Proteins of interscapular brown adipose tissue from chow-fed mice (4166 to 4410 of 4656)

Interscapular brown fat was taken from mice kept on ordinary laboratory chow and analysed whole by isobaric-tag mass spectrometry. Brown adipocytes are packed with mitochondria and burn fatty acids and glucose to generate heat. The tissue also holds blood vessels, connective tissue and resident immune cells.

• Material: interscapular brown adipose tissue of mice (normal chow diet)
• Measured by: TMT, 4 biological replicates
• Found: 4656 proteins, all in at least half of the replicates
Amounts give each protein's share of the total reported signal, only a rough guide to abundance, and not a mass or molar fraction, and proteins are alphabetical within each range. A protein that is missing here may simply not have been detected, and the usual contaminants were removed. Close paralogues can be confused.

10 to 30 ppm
Abca7 (ATP-binding cassette sub-family A member 7); Abcb9 (ABC-type oligopeptide transporter ABCB9); Adar (Double-stranded RNA-specific adenosine deaminase); Agpat4 (1-acyl-sn-glycerol-3-phosphate acyltransferase delta); Agt (Angiotensinogen); Aif1 (Allograft inflammatory factor 1); Akap10 (A-kinase anchor protein 10, mitochondrial); Aldob (Fructose-bisphosphate aldolase B); Alg2 (Alpha-1,3/1,6-mannosyltransferase ALG2); Amotl2 (Angiomotin-like protein 2); Angel2 (Protein angel homolog 2); Ano8 (Anoctamin-8); Ap4b1 (AP-4 complex subunit beta-1); Apobec2 (C->U-editing enzyme APOBEC-2); Arhgef10 (Rho guanine nucleotide exchange factor 10); Armc8 (Armadillo repeat-containing protein 8); Arpin (Arpin); Atg2a (Autophagy-related protein 2 homolog A).
Atg9a (Autophagy-related protein 9A); Atox1 (Copper transport protein ATOX1); Atp5f1d (ATP synthase F(1) complex subunit delta, mitochondrial); Atp6v0a1 (V-type proton ATPase 116 kDa subunit a 1); Atp6v0d1 (V-type proton ATPase subunit d 1); Atp9b (D3YV00_MOUSE Probable phospholipid-transporting ATPase IIB); Atpsckmt (ATP synthase subunit C lysine N-methyltransferase); Atxn1l (Ataxin-1-like); Bax (Apoptosis regulator BAX); Bcap29 (B-cell receptor-associated protein 29); Bloc1s3 (Biogenesis of lysosome-related organelles complex 1 subunit 3); Brap (BRCA1-associated protein); Brd4 (Bromodomain-containing protein 4); Bysl (Bystin); C1qbp (Q8R5L1_MOUSE Complement component 1 Q subcomponent-binding protein, mitochondrial); C1ra (Complement C1r-A subcomponent); C1s1 (Complement C1s-1 subcomponent); Cacnb1 (Voltage-dependent L-type calcium channel subunit beta-1).
Camk1 (Calcium/calmodulin-dependent protein kinase type 1); Casp1 (Caspase-1); Casp8 (Caspase-8); Ccdc186 (Coiled-coil domain-containing protein 186); Ccm2 (Cerebral cavernous malformations protein 2 homolog); Cd74 (H-2 class II histocompatibility antigen gamma chain); Cd81 (CD81 antigen); Cdk17 (Cyclin-dependent kinase 17); Chd8 (Chromodomain-helicase-DNA-binding protein 8); Ciapin1 (Anamorsin); Clcc1 (Chloride channel CLIC-like protein 1); Clic1 (Chloride intracellular channel protein 1); Col5a3 (Q9JLI2_MOUSE Collagen type V alpha 3 chain); Commd10 (COMM domain-containing protein 10); Crlf3 (Cytokine receptor-like factor 3); Crocc (Rootletin); Csnk1g1 (Casein kinase I isoform gamma-1); Ctss (Cathepsin S).
Cttnbp2nl (CTTNBP2 N-terminal-like protein); Ctu2 (Cytoplasmic tRNA 2-thiolation protein 2); Cwf19l1 (CWF19-like protein 1); Cyb5d2 (Neuferricin); Cygb (Cytoglobin); Dcaf7 (DDB1- and CUL4-associated factor 7); Ddx27 (Probable ATP-dependent RNA helicase DDX27); Depdc5 (GATOR1 complex protein DEPDC5); Dgke (Diacylglycerol kinase epsilon); Dhx35 (A2ACQ1_MOUSE Protein Dhx35); Dmxl2 (DmX-like protein 2); Dnlz (DNL-type zinc finger protein); Dock4 (Dedicator of cytokinesis protein 4); Dop1b (Protein DOP1B); Dym (Dymeclin); Eef1a2 (Elongation factor 1-alpha 2); Eef2k (Eukaryotic elongation factor 2 kinase); Eif4ebp1 (Eukaryotic translation initiation factor 4E-binding protein 1).
Elmo1 (Engulfment and cell motility protein 1); Eloa (Elongin-A); Epn2 (Epsin-2); Esam (Endothelial cell-selective adhesion molecule); Esrra (Steroid hormone receptor ERR1); Exosc9 (Exosome complex component RRP45); Fam171a1 (A2ATK9_MOUSE Family with sequence similarity 171, member A1); Fam234a (Protein FAM234A); Fkbp10 (Peptidyl-prolyl cis-trans isomerase FKBP10); Fmnl2 (Formin-like protein 2); Gab1 (GRB2-associated-binding protein 1); Gatc (Glutamyl-tRNA(Gln) amidotransferase subunit C, mitochondrial); Gemin4 (Q6P6L6_MOUSE Gem (Nuclear organelle) associated protein 4); Ghdc (GH3 domain-containing protein); Gimap8 (GTPase IMAP family member 8); Gmppa (Mannose-1-phosphate guanylyltransferase regulatory subunit alpha); Gpcpd1 (Glycerophosphocholine phosphodiesterase GPCPD1); Grk3 (G protein-coupled receptor kinase 3).
Gsdmd (Gasdermin-D); H2bc21 (Histone H2B type 2-E); Hax1 (HCLS1-associated protein X-1); Hcfc2 (Host cell factor 2); Hdgfl2 (Hepatoma-derived growth factor-related protein 2); Hdhd5 (Haloacid dehalogenase-like hydrolase domain-containing 5); Hycc2 (Hyccin 2); Ifit2 (Q6GTM0_MOUSE Ifit2 protein); Irgm2 (Immunity-related GTPase family M protein 2); Isy1 (Pre-mRNA-splicing factor ISY1 homolog); Itm2b (Integral membrane protein 2B); Itpr3 (Inositol 1,4,5-trisphosphate-gated calcium channel ITPR3); Jph1 (Junctophilin-1); Jpt2 (Jupiter microtubule associated homolog 2); Kct2 (Keratinocyte-associated transmembrane protein 2); Kdsr (3-ketodihydrosphingosine reductase); Kiaa0319l (Dyslexia-associated protein KIAA0319-like protein); Kif3a (Kinesin-like protein KIF3A).
Krit1 (Krev interaction trapped protein 1); Ldlr (Low-density lipoprotein receptor); Lgals3 (Galectin-3); Lgals8 (Galectin-8); Lgalsl (Galectin-related protein); Limd1 (LIM domain-containing protein 1); Lin7a (Protein lin-7 homolog A); Lmtk2 (Serine/threonine-protein kinase LMTK2); Loxl1 (Lysyl oxidase homolog 1); Lrrc8c (Volume-regulated anion channel subunit LRRC8C); Ltbp4 (Latent-transforming growth factor beta-binding protein 4); Maged1 (Melanoma-associated antigen D1); Magi3 (Membrane-associated guanylate kinase, WW and PDZ domain-containing protein 3); Map3k4 (Mitogen-activated protein kinase kinase kinase 4); Mbl2 (Mannose-binding protein C); Med10 (Mediator of RNA polymerase II transcription subunit 10); Metap2 (Methionine aminopeptidase 2); Mical3 ([F-actin]-monooxygenase MICAL3).
Mlkl (Mixed lineage kinase domain-like protein); Mpv17l2 (Mpv17-like protein 2); Mrm1 (rRNA methyltransferase 1, mitochondrial); Msto1 (Protein misato homolog 1); Mtmr2 (Phosphatidylinositol-3,5-bisphosphate 3-phosphatase MTMR2); Myct1 (Myc target protein 1); Myl2 (Myosin regulatory light chain 2, ventricular/cardiac muscle isoform); Myl3 (Myosin light chain 3); Mylk2 (Myosin light chain kinase 2, skeletal/cardiac muscle); Myo9b (Unconventional myosin-IXb); Myzap (Myocardial zonula adherens protein); Ndufaf3 (NADH dehydrogenase [ubiquinone] 1 alpha subcomplex assembly factor 3); Nfkb2 (Nuclear factor NF-kappa-B p100 subunit); Ngly1 (Peptide-N(4)-(N-acetyl-beta-glucosaminyl)asparagine amidase); Nkiras1 (NF-kappa-B inhibitor-interacting Ras-like protein 1); Nos2 (Nitric oxide synthase, inducible); Nphp1 (Nephrocystin-1); Nptn (Neuroplastin).
Nrbf2 (Nuclear receptor-binding factor 2); Ntan1 (Protein N-terminal asparagine amidohydrolase); Nub1 (NEDD8 ultimate buster 1); Nudt14 (Uridine diphosphate glucose pyrophosphatase NUDT14); Nup54 (Nuclear pore complex protein Nup54); Nutf2 (Nuclear transport factor 2); Osbpl6 (Oxysterol-binding protein-related protein 6); Ostc (Oligosaccharyltransferase complex subunit OSTC); Oxr1 (Oxidation resistance protein 1); P06330 (Ig heavy chain V region AC38 205.12); Pak1 (Serine/threonine-protein kinase PAK 1); Paox (Peroxisomal N(1)-acetyl-spermine/spermidine oxidase); Paxbp1 (PAX3- and PAX7-binding protein 1); Pdcd6 (Programmed cell death protein 6); Peak1 (Inactive tyrosine-protein kinase PEAK1); Phkg1 (Phosphorylase b kinase gamma catalytic chain, skeletal muscle/heart isoform); Pigq (Phosphatidylinositol N-acetylglucosaminyltransferase subunit Q); Pja1 (E3 ubiquitin-protein ligase Praja-1).
Plek (Pleckstrin); Pm20d2 (Xaa-Arg dipeptidase); Polr3a (B2RXC6_MOUSE DNA-directed RNA polymerase); Polr3gl (DNA-directed RNA polymerase III subunit RPC7-like); Ppp1r3a (Protein phosphatase 1 regulatory subunit 3A); Pptc7 (Protein phosphatase PTC7 homolog); Prcp (Lysosomal Pro-X carboxypeptidase); Prkab2 (5'-AMP-activated protein kinase subunit beta-2); Prkci (Protein kinase C iota type); Prrc2b (F8WHT3_MOUSE Protein PRRC2B); Psmb10 (Proteasome subunit beta type-10); Ptgfrn (Prostaglandin F2 receptor negative regulator); Ptgr1 (Prostaglandin reductase 1); Pus10 (tRNA pseudouridine synthase Pus10); Q80WR5 (UPF0688 protein C1orf174 homolog); Q80X32 (UPF0461 protein C5orf24 homolog); Q8C3W1 (Uncharacterized protein C1orf198 homolog); Rab11a (Ras-related protein Rab-11A).
Rab8b (Ras-related protein Rab-8B); Ralgapa1 (Ral GTPase-activating protein subunit alpha-1); Rbm15b (Putative RNA-binding protein 15B); Rbpms2 (RNA-binding protein with multiple splicing 2); Reep6 (Receptor expression-enhancing protein 6); Rnf20 (E3 ubiquitin-protein ligase BRE1A); Rpl3l (Large ribosomal subunit protein uL3-like); Rpusd4 (Pseudouridylate synthase RPUSD4, mitochondrial); Rrp1b (Ribosomal RNA processing protein 1 homolog B); Rsf1 (E9PWW9_MOUSE Protein Rsf1); Scamp2 (Secretory carrier-associated membrane protein 2); Sel1l (Protein sel-1 homolog 1); Septin8 (Septin-8); Serping1 (Plasma protease C1 inhibitor); Set (Protein SET); Setd2 (Histone-lysine N-methyltransferase SETD2); Sf3b4 (Splicing factor 3B subunit 4); Slc15a4 (Solute carrier family 15 member 4).
Slc16a10 (Monocarboxylate transporter 10); Slc44a1 (Choline transporter-like protein 1); Slc7a6 (Y+L amino acid transporter 2); Smarcd2 (SWI/SNF-related matrix-associated actin-dependent regulator of chromatin subfamily D member 2); Smyd1 (Histone-lysine N-methyltransferase Smyd1); Smyd2 (N-lysine methyltransferase SMYD2); Snrpd3 (Small nuclear ribonucleoprotein Sm D3); Snx17 (Sorting nexin-17); Snx25 (Sorting nexin-25); Sowahc (Ankyrin repeat domain-containing protein SOWAHC); Speg (Striated muscle-specific serine/threonine-protein kinase); Srpk2 (SRSF protein kinase 2); Srpx (Sushi-repeat-containing protein SRPX); St3gal6 (Type 2 lactosamine alpha-2,3-sialyltransferase); Stk16 (Serine/threonine-protein kinase 16); Surf1 (Surfeit locus protein 1); Syf2 (Pre-mRNA-splicing factor SYF2); Syne3 (Nesprin-3).
Syngr3 (Synaptogyrin-3); Syvn1 (E3 ubiquitin-protein ligase synoviolin); Tacc2 (E9Q8T1_MOUSE Transforming acidic coiled-coil-containing protein 2); Tbc1d15 (TBC1 domain family member 15); Tbcb (Tubulin-folding cofactor B); Tfb1m (Dimethyladenosine transferase 1, mitochondrial); Timm9 (Mitochondrial import inner membrane translocase subunit Tim9); Tlcd4 (TLC domain-containing protein 4); Tmem135 (Transmembrane protein 135); Tomm22 (Mitochondrial import receptor subunit TOM22 homolog); Tor2a (Torsin-2A); Tradd (Tumor necrosis factor receptor type 1-associated DEATH domain protein); Trim47 (E3 ubiquitin-protein ligase TRIM47); Trmt5 (tRNA (guanine(37)-N(1))-methyltransferase); Trmt6 (tRNA (adenine(58)-N(1))-methyltransferase non-catalytic subunit TRM6); Tspan14 (Tetraspanin-14); Txlnb (Beta-taxilin); Txndc9 (Thioredoxin domain-containing protein 9).
Uba5 (Ubiquitin-like modifier-activating enzyme 5); Uevld (Ubiquitin-conjugating enzyme E2 variant 3); Utp20 (Small subunit processome component 20 homolog); Utp25 (U3 small nucleolar RNA-associated protein 25 homolog); Vps37a (Vacuolar protein sorting-associated protein 37A); Wfs1 (Wolframin); Wwp1 (NEDD4-like E3 ubiquitin-protein ligase WWP1); Wwtr1 (WW domain-containing transcription regulator protein 1); Xrcc6 (X-ray repair cross-complementing protein 6); Zeb1 (Zinc finger E-box-binding homeobox 1); Zfpl1 (Zinc finger protein-like 1).